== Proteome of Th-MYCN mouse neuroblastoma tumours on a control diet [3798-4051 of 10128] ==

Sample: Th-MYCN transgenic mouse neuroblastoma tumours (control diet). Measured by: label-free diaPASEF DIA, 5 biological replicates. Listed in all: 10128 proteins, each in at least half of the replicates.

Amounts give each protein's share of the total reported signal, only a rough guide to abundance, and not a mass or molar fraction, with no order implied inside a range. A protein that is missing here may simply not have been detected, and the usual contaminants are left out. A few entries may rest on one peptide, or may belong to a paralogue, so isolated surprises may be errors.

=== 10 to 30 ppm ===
gene_name,description
Aak1,AP2-associated protein kinase 1
Abcg2,Broad substrate specificity ATP-binding cassette transporter ABCG2
Abraxas2,BRISC complex subunit Abraxas 2
Adar,Double-stranded RNA-specific adenosine deaminase
Agl,Glycogen debranching enzyme
Ahsp,Alpha-hemoglobin-stabilizing protein
Akap1,"A-kinase anchor protein 1, mitochondrial"
Akr1b10,aldose reductase
Aldh1l1,Cytosolic 10-formyltetrahydrofolate dehydrogenase
Aldh1l2,Mitochondrial 10-formyltetrahydrofolate dehydrogenase
Ano10,Anoctamin-10
Aph1a,Gamma-secretase subunit APH-1A
Arfgef2,Brefeldin A-inhibited guanine nucleotide-exchange protein 2
Arhgap35,Rho GTPase-activating protein 35
Asap1,"Arf-GAP with SH3 domain, ANK repeat and PH domain-containing protein 1"
Asdurf,Asnsd1 upstream reading frame
Atm,Serine-protein kinase ATM
Atp8a1,Phospholipid-transporting ATPase IA
AW551984,von Willebrand factor A domain-containing protein 5A
Baiap2,BAR/IMD domain-containing adapter protein 2
Bckdhb,"2-oxoisovalerate dehydrogenase subunit beta, mitochondrial"
Bend3,BEN domain-containing protein 3
Bptf,Bromodomain PHD finger transcription factor
C9,Complement component C9
Camk2g,Calcium/calmodulin-dependent protein kinase type II subunit gamma
Carnmt1,Carnosine N-methyltransferase
Casd1,N-acetylneuraminate (7)9-O-acetyltransferase
Cavin2,Caveolae-associated protein 2
Cc2d1b,Coiled-coil and C2 domain-containing protein 1B
Ccdc50,Coiled-coil domain-containing protein 50
Ccdc85c,Coiled-coil domain-containing protein 85C
Ccnk,Cyclin-K
Celf3,CUGBP Elav-like family member 3
Celf4,CUGBP Elav-like family member 4
Cenpa,Histone H3-like centromeric protein A
Cers6,Ceramide synthase 6
Cfd,Complement factor D
Chd7,Chromodomain-helicase-DNA-binding protein 7
Chek1,Serine/threonine-protein kinase Chk1
Chrac1,Chromatin accessibility complex protein 1
Ciao1,Probable cytosolic iron-sulfur protein assembly protein CIAO1
Cit,Citron Rho-interacting kinase
Ckmt2,"Creatine kinase S-type, mitochondrial"
Cnot2,CCR4-NOT transcription complex subunit 2
Col4a1,Collagen alpha-1(IV) chain
Col4a5,
Cops7b,COP9 signalosome complex subunit 7b
Cpb2,Carboxypeptidase B2
Cpsf4,Cleavage and polyadenylation specificity factor subunit 4
Cracd,Capping protein-inhibiting regulator of actin dynamics
Cst3,Cystatin-C
Ctdspl2,CTD small phosphatase-like protein 2
Ctnna2,Catenin alpha-2
Cux1,Homeobox protein cut-like 1
Cyb5d2,Neuferricin
Cygb,Cytoglobin
Cyp27a1,"Sterol 26-hydroxylase, mitochondrial"
Dbh,Dopamine beta-hydroxylase
Dhps,Deoxyhypusine synthase
Dicer1,ribonuclease III
Dido1,Death-inducer obliterator 1
Dnajb12,DnaJ homolog subfamily B member 12
Dnajc19,Mitochondrial import inner membrane translocase subunit TIM14
Dnajc5,DnaJ homolog subfamily C member 5
Dok2,Docking protein 2
Dph2,2-(3-amino-3-carboxypropyl)histidine synthase subunit 2
Dpysl4,Dihydropyrimidinase-related protein 4
DSCC1,Sister chromatid cohesion protein DCC1
Dst,Dystonin
Eci2,Enoyl-CoA delta isomerase 2
Eif5a2,Eukaryotic translation initiation factor 5A-2
Ensa,Alpha-endosulfine
Eps15,Epidermal growth factor receptor substrate 15
Erap1,Endoplasmic reticulum aminopeptidase 1
Ercc3,General transcription and DNA repair factor IIH helicase/translocase subunit XPB
Ergic2,Endoplasmic reticulum-Golgi intermediate compartment protein 2
Exoc2,Exocyst complex component 2
Exoc6b,Exocyst complex component 6B
Exoc8,Exocyst complex component 8
F12,Coagulation factor XII
Fam234b,Protein FAM234B
Fam3c,Protein FAM3C
Fam50a,Protein FAM50A
Fam91a1,Protein FAM91A1
Fcgr4,Low affinity immunoglobulin gamma Fc region receptor III-A
Fnbp1l,Formin-binding protein 1-like
Fsaf1,40S small subunit processome assembly factor 1
Gemin4,Gem (Nuclear organelle) associated protein 4
Gimap4,GTPase IMAP family member 4
Git2,GIT ArfGAP 2
Gk,Glycerol kinase
Gkap1,G kinase-anchoring protein 1
Gla,Alpha-galactosidase A
Gmip,GEM-interacting protein
Gnpat,Dihydroxyacetone phosphate acyltransferase
Golm2,Protein GOLM2
Gopc,Golgi-associated PDZ and coiled-coil motif-containing protein
Gpcpd1,Glycerophosphocholine phosphodiesterase GPCPD1
Gprasp1,G-protein coupled receptor-associated sorting protein 1
Gripap1,GRIP1-associated protein 1
Gtf3c2,General transcription factor 3C polypeptide 2
Gyg1,Glycogenin-1
Gys1,"Glycogen [starch] synthase, muscle"
H3f4,Histone H3
Hars2,"Histidine--tRNA ligase, mitochondrial"
Heatr6,HEAT repeat-containing protein 6
Herc4,Probable E3 ubiquitin-protein ligase HERC4
Hint2,Adenosine 5'-monophosphoramidase HINT2
Hmgcr,3-hydroxy-3-methylglutaryl-coenzyme A reductase
Hmmr,Hyaluronan mediated motility receptor
Hs1bp3,HCLS1-binding protein 3
Hsd17b13,17-beta-hydroxysteroid dehydrogenase 13
Ift25,Intraflagellar transport protein 25 homolog
Ighg/Ighg2a,"Ig gamma-2A chain C region, A allele"
Ighg3,Ig gamma-3 chain C region
Igsf10,Immunoglobulin superfamily member 10
Ints8,Integrator complex subunit 8
Iqcb1,IQ calmodulin-binding motif-containing protein 1
Itm2b,Integral membrane protein 2B
Kalrn,Kalirin
Kdm2a,[histone H3]-dimethyl-L-lysine(36) demethylase
Kif3a,Kinesin-like protein KIF3A
Klhdc4,Kelch domain containing 4
Klhl22,Kelch-like protein 22
Ldah,Lipid droplet-associated hydrolase
Lnpep,Leucyl-cystinyl aminopeptidase
Lonp2,"Lon protease homolog 2, peroxisomal"
Lsp1,Lymphocyte-specific protein 1
Lxn,Latexin
Maea,E3 ubiquitin-protein transferase MAEA
Maob,Amine oxidase [flavin-containing] B
Map6,Microtubule-associated protein 6
Mapk8,Mitogen-activated protein kinase 8
Mdp1,Magnesium-dependent phosphatase 1
Mettl1,tRNA (guanine-N(7)-)-methyltransferase
Mex3d,Mex3 RNA binding family member D
Mlf2,Myeloid leukemia factor 2
Mnat1,CDK-activating kinase assembly factor MAT1
Mrpl57,Large ribosomal subunit protein mL63
Mrps18b,Small ribosomal subunit protein mS40
Mrps21,Small ribosomal subunit protein bS21m
Mrps33,Small ribosomal subunit protein mS33
Msmo1,Methylsterol monooxygenase 1
Myl4,Myosin light chain 4
Myoz3,Myozenin-3
Myt1,Myelin transcription factor 1
Nadk2,"NAD kinase 2, mitochondrial"
Naga,Alpha-N-acetylgalactosaminidase
Napb,Beta-soluble NSF attachment protein
Ncan,Neurocan core protein
Ncbp3,Nuclear cap-binding protein subunit 3
Ndrg2,Protein NDRG2
Ndufaf1,"Complex I intermediate-associated protein 30, mitochondrial"
Nfib,Nuclear factor 1 B-type
Nptn,Neuroplastin
Nrap,Nebulin-related-anchoring protein
Oard1,ADP-ribose glycohydrolase OARD1
Or5b24,Olfactory receptor
Pak4,Serine/threonine-protein kinase PAK 4
Pcdh15,Protocadherin-15
Pcid2,PCI domain-containing protein 2
Pcolce,Procollagen C-endopeptidase enhancer 1
Pde3b,"cGMP-inhibited 3',5'-cyclic phosphodiesterase 3B"
Pdlim3,PDZ and LIM domain protein 3
Pgm2l1,"Glucose 1,6-bisphosphate synthase"
Pigk,GPI-anchor transamidase
Pigu,GPI-anchor transamidase component PIGU
Pip4k2b,Phosphatidylinositol 5-phosphate 4-kinase type-2 beta
Pla2g15,Lysosomal phospholipase A and acyltransferase
Pnliprp2,Pancreatic lipase-related protein 2
Polr3a,DNA-directed RNA polymerase subunit
Ppa2,"Inorganic pyrophosphatase 2, mitochondrial"
Ppil3,Peptidyl-prolyl cis-trans isomerase-like 3
Prp4k,Serine/threonine-protein kinase PRP4 homolog
Prune1,Exopolyphosphatase PRUNE1
Ptk2,Focal adhesion kinase 1
Ptpn23,Tyrosine-protein phosphatase non-receptor type 23
R3hdm2,R3H domain-containing protein 2
Rab39b,Ras-related protein Rab-39B
Raf1,RAF proto-oncogene serine/threonine-protein kinase
Rars2,"Probable arginine--tRNA ligase, mitochondrial"
Rcor1,REST corepressor 1
Reep6,Receptor expression-enhancing protein 6
Retreg3,Reticulophagy regulator 3
Rexo4,RNA exonuclease 4
Rmdn1,Regulator of microtubule dynamics protein 1
Rpp25,Ribonuclease P protein subunit p25
Rpp38,Ribonuclease P protein subunit p38
Rps6kb1,Ribosomal protein S6 kinase beta-1
Rpusd2,Pseudouridylate synthase RPUSD2
Rragc,Ras-related GTP-binding protein C
S100a13,Protein S100-A13
Saal1,Protein SAAL1
Sars2,"Serine--tRNA ligase, mitochondrial"
Scd1,Acyl-CoA desaturase 1
Sde2,Splicing regulator SDE2
Sh3bgrl2,SH3 domain-binding glutamic acid-rich-like protein 2
Shfl,Shiftless antiviral inhibitor of ribosomal frameshifting protein homolog
Slc2a1,"Solute carrier family 2, facilitated glucose transporter member 1"
Slc35a4,
Slc4a7,Anion exchange protein
Slc7a6os,Probable RNA polymerase II nuclear localization protein SLC7A6OS
Smarcal1,SWI/SNF-related matrix-associated actin-dependent regulator of chromatin subfamily A-like protein 1
Smc5,Structural maintenance of chromosomes protein 5
Smoc1,SPARC related modular calcium binding 1
Smyd3,Histone-lysine N-methyltransferase SMYD3
Sorbs2,Sorbin and SH3 domain-containing protein 2
Sp3,Transcription factor Sp3
Sptlc2,Serine palmitoyltransferase 2
Sqstm1,Sequestosome-1
St8sia1,"Alpha-N-acetylneuraminide alpha-2,8-sialyltransferase"
Stam2,Signal transducing adapter molecule 2
Sv2a,Synaptic vesicle glycoprotein 2A
Syf2,Pre-mRNA-splicing factor SYF2
Taok2,Serine/threonine-protein kinase TAO2
Tbc1d12,TBC1 domain family member 12
Tbc1d13,TBC1 domain family member 13
Tdp1,Tyrosyl-DNA phosphodiesterase 1
Telo2,Telomere length regulation protein TEL2 homolog
Tex30,Testis-expressed protein 30
Tfb1m,"Dimethyladenosine transferase 1, mitochondrial"
Tgs1,Trimethylguanosine synthase
Tinagl1,Tubulointerstitial nephritis antigen-like
Tmed1,Transmembrane emp24 domain-containing protein 1
Tmem160,Transmembrane protein 160
Tmem259,Membralin
Tnfaip8l2,Tumor necrosis factor alpha-induced protein 8-like protein 2
Tnpo2,Transportin-2
Tom1,Target of Myb1 membrane trafficking protein
Tom1l2,TOM1-like protein 2
Tomm22,Mitochondrial import receptor subunit TOM22 homolog
Trim2,Tripartite motif-containing protein 2
Trmt10c,tRNA methyltransferase 10 homolog C
Ttl,Tubulin--tyrosine ligase
Txlng,Gamma-taxilin
Tyw1,S-adenosyl-L-methionine-dependent tRNA 4-demethylwyosine synthase TYW1
Ubac1,Ubiquitin-associated domain-containing protein 1
Ube2a,Ubiquitin-conjugating enzyme E2 A
Ube2d1,Ubiquitin-conjugating enzyme E2 D1
Utrn,Utrophin
Vars2,"Valine--tRNA ligase, mitochondrial"
Vps16,Vacuolar protein sorting-associated protein 16 homolog
Vps35l,VPS35 endosomal protein-sorting factor-like
Wac,WW domain-containing adapter protein with coiled-coil
Washc1,WASH complex subunit 1
Wdr26,WD repeat-containing protein 26
Wdr89,WD repeat-containing protein 89
Xrn1,5'-3' exoribonuclease 1
Yars2,"Tyrosine--tRNA ligase, mitochondrial"
Yeats2,YEATS domain-containing protein 2
Ythdf1,YTH domain-containing family protein 1
Zeb2,Zinc finger E-box-binding homeobox 2
Znhit6,Box C/D snoRNA protein 1
Zyg11b,Protein zyg-11 homolog B